**Uncharacterized protein (TGFBI), Cavia porcellus**

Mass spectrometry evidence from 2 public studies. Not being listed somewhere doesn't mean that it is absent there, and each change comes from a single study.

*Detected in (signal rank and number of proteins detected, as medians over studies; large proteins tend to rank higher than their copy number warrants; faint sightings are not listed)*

- sclera; no. 91 of 6100 (1 study)
- cochlea; no. 280 of 1300 (1 study)
- choroid; no. 670 of 6700 (1 study)